# Rabep2 – Rab GTPase-binding effector protein 2, Mus musculus [Q91WG2]

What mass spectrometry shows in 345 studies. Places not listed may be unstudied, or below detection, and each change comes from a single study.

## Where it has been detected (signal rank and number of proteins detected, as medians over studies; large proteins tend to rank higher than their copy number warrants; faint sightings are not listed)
- B cells	#980 of 6000 (3 studies, 950 to 1000)
- spleen B cells	#1000 of 5900 (2 studies)
- B16-F10 cells	#1300 of 7400 (1 study)
- γδT17 cells	#1200 of 6100 (1 study)
- activated B cells	#1400 of 7800 (2 studies, 1200 to 1600)
- Th17 cells	#1300 of 6000 (1 study)
- immortalized macrophages	#1200 of 4900 (1 study)
- marginal zone B cells	#1200 of 4900 (1 study)
- splenic marginal zone B cells	#1200 of 4900 (1 study)
- spinal cord macrophages	#1600 of 8400 (1 study)
- peritoneal exudate cells	#1300 of 4700 (1 study)
- peritoneal mast cells	#1300 of 4700 (1 study)
- mast cells	#1600 of 6600 (1 study)
- E0771 cells	#1600 of 6000 (1 study)
- bEnd.3 cells	#1600 of 5300 (2 studies, 1200 to 2000)
- activated CD4+ T cells	#1500 of 4600 (2 studies, 1300 to 1600)
- paw skin	#1900 of 6900 (2 studies, 1800 to 1900)
- T-cell blasts	#1400 of 4100 (1 study)
- pancreatic cancer organoids	#1600 of 5100 (1 study)
- podocytes	#1900 of 7400 (1 study)
- lymph node T cells	#2000 of 7000 (1 study)
- activated splenocytes	#1800 of 5000 (1 study)
- Th2 cells	#2100 of 7200 (2 studies, 1900 to 2300)
- MH22a cells	#2000 of 6300 (1 study)
- spermatogonia	#2200 of 7300 (1 study)
- natural killer cells	#1700 of 4600 (2 studies)
- sublingual gland	#1600 of 3900 (1 study)
- sperm	#1700 of 4200 (3 studies, 1300 to 1900)
- lung adenocarcinoma cells	#1900 of 5500 (1 study)
- spleen	#2200 of 7000 (10 studies, middle half 1800 to 3300)
- spleen T cells	#1500 of 3300 (1 study)
- liver sinusoidal endothelial cells	#2100 of 6500 (1 study)
- glomeruli	#2600 of 9700 (1 study)
- microglia	#2100 of 6000 (9 studies, middle half 2000 to 2200)
- naive CD4+ T cells	#1800 of 4200 (2 studies, 1700 to 1900)
- colon epithelial cells	#2300 of 6800 (3 studies, 2100 to 3100)
- ML-1 cells	#2300 of 7000 (1 study)
- cultured microglia	#2400 of 7000 (1 study)
- induced regulatory T cells	#1800 of 3800 (1 study)
- gonadal adipose tissue	#2300 of 6400 (1 study)
- submandibular gland	#1800 of 3900 (1 study)
- lung tumor	#2200 of 5500 (1 study)
- GT1-7 cells	#1800 of 3700 (1 study)
- skin fibroblasts	#2200 of 5400 (1 study)
- forebrain	#2600 of 7600 (1 study)
- bone marrow pro/pre-B cells	#1900 of 4200 (1 study)
- intestine	#2700 of 7800 (2 studies, 2300 to 3100)
- embryo head	#2600 of 7400 (1 study)
- peritoneal macrophages	#2500 of 6800 (1 study)
- fibroblasts	#2400 of 6400 (2 studies, 2000 to 2900)
- iKras PDAC cells	#2200 of 5100 (1 study)
- CD8+ T cells	#2500 of 6700 (11 studies, middle half 1300 to 3300)
- embryonic fibroblasts	#2500 of 6400 (17 studies, middle half 2100 to 3000)
- AML cells	#2300 of 5600 (1 study)
- colon epithelium (Mus musculus with Citrobacter rodentium)	#2500 of 6300 (1 study)
- Hoxb8-FL cells	#1600 of 2600 (1 study)
- large intestine	#2700 of 7300 (1 study)
- peripheral nerve	#1700 of 2900 (1 study)
- brain endothelial cells	#2200 of 4900 (4 studies, 990 to 4500)
- cortical GFP-negative cells	#2000 of 3900 (2 studies, 1900 to 2200)
- muscle stem cells	#2500 of 5900 (2 studies, 1800 to 3200)
- aorta	#2300 of 4800 (1 study)
- pre-B cells	#1800 of 3000 (2 studies, 1600 to 2000)
- Pfa1 cells	#2100 of 4100 (1 study)
- granulosa cells	#1800 of 3200 (1 study)
- Hoxb8-derived macrophages	#2400 of 5100 (2 studies, 2200 to 2500)
- CD4+ T cells	#2800 of 7100 (7 studies, 1500 to 3600)
- T cells	#2600 of 6100 (3 studies, 2000 to 3100)
- alveolar type 2 cells	#2000 of 3700 (1 study)
- hematopoietic progenitor cells	#2700 of 6600 (1 study)
- ovary	#2800 of 6900 (2 studies, 2200 to 3300)
- spinal cord stem cell cultures	#2900 of 7700 (1 study)
- cytotoxic T cells	#2700 of 6600 (5 studies, 2000 to 2900)
- bone marrow-derived macrophages	#2700 of 6200 (7 studies, 1700 to 3800)
- B16 cells	#2500 of 5600 (1 study)
- colon	#3100 of 8200 (4 studies, 2100 to 4100)
- macrophages	#2500 of 5500 (2 studies, 2200 to 2900)
- NIH-3T3 cells	#2500 of 5300 (6 studies, 1700 to 3500)
- blood progenitor cells	#3100 of 8300 (1 study)
- femur	#2700 of 6200 (1 study)
- subcutaneous white adipose tissue	#2700 of 6100 (3 studies, 2300 to 3300)
- heart	#2700 of 5900 (6 studies, 1600 to 4200)
- morula	#2300 of 4300 (2 studies, 1800 to 2800)
- preosteoclasts	#2600 of 5600 (1 study)
- 3T3-L1 adipocytes	#1900 of 3000 (1 study)
- forearm bone	#2800 of 6400 (1 study)
- posterior presomitic mesoderm	#3100 of 7400 (1 study)
- distal colon	#2800 of 6000 (1 study)
- gonadal white adipocytes	#3100 of 7600 (1 study)
- round spermatids	#2800 of 6100 (2 studies, 2400 to 3200)
- lung	#2900 of 6300 (13 studies, middle half 2300 to 3200)
- thymus	#3200 of 7900 (2 studies)
- hepatoma cells	#3400 of 8600 (1 study)
- spermatocytes	#3100 of 7000 (1 study)
- lung fibroblasts	#3100 of 7100 (1 study)
- splenic red pulp macrophages	#2900 of 6400 (1 study)
- intestinal crypts	#2300 of 4100 (1 study)
- skeletal muscle	#3200 of 7500 (2 studies, 2700 to 3800)
- hepatocytes	#2800 of 5800 (2 studies, 1000 to 4600)
- pancreatic islets	#3200 of 7200 (4 studies, 2500 to 5900)
- pancreatic cancer cells	#3100 of 7100 (1 study)
- C2C12 cells	#2900 of 6100 (2 studies, 2100 to 3700)
- pelvis	#2900 of 6100 (1 study)
- diaphragm	#2900 of 6100 (1 study)
- BV-2 cells	#3200 of 7100 (2 studies, 3000 to 3400)
- pluripotent stem cells	#3200 of 7000 (1 study)
- proximal colon	#2900 of 5900 (1 study)
- embryonic stem cells	#2800 of 5300 (19 studies, middle half 2200 to 3000)
- somites	#3300 of 7500 (1 study)
- MutuDC cells	#3100 of 6400 (1 study)
- stomach	#3400 of 7700 (3 studies, 2900 to 4200)
- blood basophils	#2400 of 3700 (1 study)
- AML12 cells	#3000 of 5800 (2 studies, 2700 to 3300)
- pancreatic epithelial cells	#2900 of 5400 (1 study)
- anterior presomitic mesoderm	#3400 of 7500 (1 study)
- Hepa 1-6 cells	#3100 of 6100 (2 studies, 3100 to 3200)
- testis	#3400 of 7200 (5 studies, 2100 to 4000)
- glomerulus	#3200 of 6300 (3 studies, 2300 to 5000)
- epididymal white adipose tissue	#3000 of 5500 (4 studies, 1900 to 3700)
- sciatic nerve	#3200 of 6400 (5 studies, 1800 to 4400)
- kidney	#3300 of 6600 (13 studies, middle half 2800 to 3600)
- gastruloids	#3000 of 5500 (1 study)
- calvarial osteoblasts	#2800 of 4800 (1 study)
- RAW264.7 cells	#3000 of 5500 (2 studies, 2400 to 3600)
- left atrium	#3000 of 5500 (1 study)
- astrocytes	#3400 of 6800 (2 studies, 2500 to 4200)
- ileum	#3200 of 6100 (1 study)
- immortalized bone marrow-derived macrophages	#2900 of 5100 (3 studies, 1400 to 3100)
- small intestine	#3200 of 6000 (2 studies, 2500 to 3900)
- liver	#3300 of 6400 (33 studies, middle half 2800 to 3900)
- MEF cells	#3000 of 5100 (1 study)
- right atrium	#3100 of 5500 (1 study)
- head	#3200 of 5800 (1 study)
- intestinal organoids	#2900 of 4600 (1 study)
- reprogrammed hepatocytes	#2600 of 3800 (1 study)
- striatum	#3700 of 7800 (3 studies, 3600 to 5000)
- bone marrow	#3700 of 7600 (2 studies, 3500 to 3900)
- cortical neurons	#3300 of 6000 (5 studies, 2700 to 4400)
- pericytes	#3000 of 5000 (1 study)
- kidney glomerulus	#4000 of 8800 (1 study)
- BMA3.1A7 cells	#3200 of 5500 (1 study)
- LM3 cells	#3300 of 5800 (1 study)
- small cell lung cancer cells	#3300 of 5700 (1 study)
- brain	#3800 of 7500 (12 studies, middle half 3200 to 4300)
- spinal cord neural stem cells	#3200 of 5400 (1 study)
- tenocytes	#3500 of 6200 (1 study)
- Ba/F3 cells	#3200 of 5300 (2 studies, 3200 to 3300)
- mammary xenograft tumor (Homo sapiens with Mus musculus)	#4000 of 8100 (1 study)
- heart left ventricle	#2900 of 4200 (1 study)
- mIMCD-3 cells	#3200 of 5100 (2 studies, 3100 to 3400)
- left ventricle	#3200 of 4900 (1 study)
- primary neurons	#4400 of 9200 (1 study)
- embryo	#3400 of 5400 (2 studies)
- thalamus	#4400 of 8800 (1 study)
- cortical astrocytes	#3800 of 6500 (1 study)
- Paneth cells (Mus musculus with Salmonella enterica)	#3200 of 4600 (1 study)
- cortical neurons (Mus musculus with West Nile virus)	#3300 of 4800 (1 study)
- prefrontal cortex	#3800 of 6400 (1 study)
- right ventricle	#3400 of 5100 (1 study)
- neuroblastoma tumor	#4300 of 8200 (2 studies, 3100 to 5500)
- neocortex	#3400 of 5100 (1 study)
- cardiac outflow tract	#3800 of 6200 (1 study)
- hippocampus	#4100 of 7200 (4 studies, 1300 to 5700)
- cerebral cortex	#4000 of 6700 (4 studies, 2700 to 4200)
- N9 microglia	#3800 of 6300 (1 study)
- retina	#4100 of 6800 (2 studies, 3600 to 4500)
- intestinal epithelial cells	#4200 of 7300 (1 study)
- primary myoblasts	#3800 of 6000 (1 study)
- midbrain	#3500 of 5100 (1 study)
- Neuro-2a cells	#4200 of 7200 (2 studies, 4200 to 4300)
- cerebellum	#3700 of 5500 (1 study)
- brown adipose tissue	#3900 of 6100 (3 studies, 3800 to 5500)
- dorsal root ganglion	#4700 of 8800 (2 studies, 4600 to 4900)
- kidney tubules	#4100 of 6600 (1 study)
- NSC-34 cells	#4000 of 6300 (1 study)
- IMG microglial cells	#4600 of 7700 (2 studies)
- pancreas	#4600 of 7400 (2 studies, 3800 to 5400)
- adipose tissue	#4400 of 6500 (1 study)
- visceral adipose tissue	#5100 of 8700 (1 study)
- bone marrow inflammatory monocytes	#4600 of 6700 (1 study)
- subcutaneous adipose tissue	#5400 of 8700 (1 study)
- hippocampal neurons	#5400 of 8000 (1 study)

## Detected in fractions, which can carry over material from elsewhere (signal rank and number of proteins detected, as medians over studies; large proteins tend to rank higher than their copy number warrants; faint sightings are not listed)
- T-cell blasts, T-cell immunological synaptosomes	#450 of 3300 (1 study)
- brain endothelial cells, extracellular vesicles	#900 of 4900 (1 study)
- bone marrow, cytoplasm	#2100 of 8000 (1 study)

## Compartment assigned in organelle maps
- cytoplasm	liver

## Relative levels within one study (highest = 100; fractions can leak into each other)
- spleen 100, thymus 14
- kidney 100, subcutaneous white adipose tissue 95, gonadal adipose tissue 84, large intestine 76, down to brain 48
- paw skin 100, sciatic nerve 48, dorsal root ganglion 29, dorsal spinal cord 21
- fractions of neural stem cells: cytosol 100, whole 65, nucleus 30

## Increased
- lysolecithin lesion at 14 dpi vs no injection, in corpus callosum of mice: 1.6-fold (n=5)
- medium from Atg7 knockout adipocytes vs medium from wild type adipocytes, both on high-fat diet, in medium conditioned for 24 h by gonadal white adipose tissue adipocytes from high-fat-diet-fed mice: 1.7-fold (n=4)
- heterozygous Chchd10 mutant knock-in vs wild type, in heart tissue of mice: 1.4-fold (n=4)
- high-fat diet-induced obesity vs chow-fed control, in inguinal white adipose tissue of adult male C57BL/6J mice: 1.9-fold (n=5)
- differentiated enterocyte-like state (Wnt inhibition with IWP-2) vs crypt-like state (Wnt stimulation with CHIR99021), in mini-gut organoids grown from mouse Lgr5+ intestinal stem cells in Matrigel: 1.7-fold (n=3)
- differentiated (Wnt inhibition, IWP-2) vs crypt-like (Wnt stimulation, CHIR99021), in mini-gut organoids grown in Matrigel from mouse Lgr5+ intestinal stem cells: 1.9-fold (n=3)
- hepatocyte-specific Atg7 knockout vs control, in cytoplasmic fraction of livers from 3-month-old C57BL/6 mice: 2.6-fold
- tirapazamine-resistant subline (kept in 5 µM tirapazamine) vs parental line, in mouse MH22a hepatoma cells: 1.3-fold (n=3)
- CpG vs mock, in MutuDC dendritic cell line from mouse: 1.9-fold (n=3)
- valinomycin vs vehicle, in mouse NIH-3T3 fibroblasts: 2.3-fold (n=3)
- 4 weeks vs 1 week of age, in spleen of C57BL/6J mice: 1.9-fold (n=10)

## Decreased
- activated vs naive, in primary B cells from mouse lymph nodes: 1.5-fold (n=3)
- anti-CD40 + IL-4 (40 h) vs naive, in B cells purified from lymph nodes of adult C57BL/6 mice: 1.7-fold (n=3)
- anti-IgM (40 h) vs naive, in B cells purified from lymph nodes of adult C57BL/6 mice: 1.5-fold (n=3)
- anti-IgM + anti-CD40 (40 h) vs naive, in B cells purified from lymph nodes of adult C57BL/6 mice: 1.9-fold (n=3)
- anti-IgM + anti-CD40 + IL-4 (40 h) vs naive, in B cells purified from lymph nodes of adult C57BL/6 mice: 2.4-fold (n=3)
- anti-IgM + IL-4 (40 h) vs naive, in B cells purified from lymph nodes of adult C57BL/6 mice: 2.3-fold (n=3)
- wild-type C. rodentium-attached cells (6 dpi) vs uninfected, in EpCAM+ colonic epithelial cells sorted from distal colon of C57BL/6 mice: 1.3-fold (n=3)
- CRM12 C. rodentium-attached cells (6 dpi) vs uninfected, in EpCAM+ colonic epithelial cells sorted from distal colon of C57BL/6 mice: 1.5-fold (n=3)
- serum/LIF steady state vs 2iL ground state, in mouse E14Tg2a embryonic stem cells: 1.5-fold (n=3)
- 4F mini-oocytes (day 21) vs in vivo fully grown oocytes, in oocyte-like cells (mini-oocytes) induced in culture from mouse embryonic stem cells vs fully grown oocytes collected from ovaries of mice: 2.1-fold (n=3)
- 8F mini-oocytes (day 21) vs in vivo fully grown oocytes, in oocyte-like cells (mini-oocytes) induced in culture from mouse embryonic stem cells vs fully grown oocytes collected from ovaries of mice: 1.6-fold (n=3)
- valinomycin with oleic acid vs valinomycin alone, in mouse NIH-3T3 fibroblasts: 4-fold (n=3)
- 24 h 2D culture of primary hepatocytes vs whole liver, in primary hepatocytes isolated from liver of adult male C57BL/6NTac mice and 2D-cultured vs liver of adult male C57BL/6NTac mice: 2.5-fold (n=8)
- zygotene vs leptotene spermatocytes, in sorted male germ cells from mouse testis: 1.6-fold (n=3)

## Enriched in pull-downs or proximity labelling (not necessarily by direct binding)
- TMEM192-3xHA anti-HA LysoIP vs untagged background, cells expressing human APOE3, in anti-HA lysosome immunoprecipitates from mouse Neuro-2a neuroblastoma cells: 470-fold (n=3)

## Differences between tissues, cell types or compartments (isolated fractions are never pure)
- isolated brain endothelial cells vs full brain tissue, in Mus musculus: 3.2-fold higher (n=4)
- kidney vs liver, ZT4, in Mus musculus nuclear extract: 2.1-fold higher (n=3)
- kidney vs liver, ZT7, in Mus musculus nuclear extract: 2.9-fold higher (n=3)
- lung vs liver, ZT7, in Mus musculus nuclear extract: 3.5-fold higher (n=3)
- nucleus vs cytosol, in mouse neural stem cells: 3.3-fold lower (n=4)
- TIS vs parental cell lysate, in Mus musculus T-cell blasts: 7.8-fold higher (n=3)
- TIS vs parental cell lysate, in Mus musculus T-cell blasts: 5.5-fold higher (n=3)
- thymus vs spleen, in Mus musculus: 7.8-fold lower (n=3)

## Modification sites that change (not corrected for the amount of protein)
- S176 phosphorylation (Q91WG2): insulin (100 nM, 10 min) vs no insulin, in control cells, in mouse 3T3-L1 adipocytes differentiated in culture: 1.8-fold lower (n=6)
- S176 phosphorylation (Q91WG2): chronic insulin vs untreated, both insulin-stimulated, in mouse 3T3-L1 adipocytes differentiated in culture: 1.8-fold higher (n=4)
- S180 phosphorylation (Q91WG2): insulin (100 nM, 10 min) vs no insulin, in control cells, in mouse 3T3-L1 adipocytes differentiated in culture: 1.7-fold lower (n=6)
- S180 phosphorylation (Q91WG2): chronic insulin vs untreated, both insulin-stimulated, in mouse 3T3-L1 adipocytes differentiated in culture: 1.9-fold higher (n=4)
- S180 phosphorylation (Q91WG2): quizartinib (24 h) vs untreated, in mouse Ba/F3 cells expressing FLT3-ITD with the insertion in the juxtamembrane domain: 1.6-fold higher (n=4)
- S180 phosphorylation (Q91WG2): compound 258 (2 h) vs vehicle (2 h), in muscle bundles of mice: 5.1-fold lower (n=5)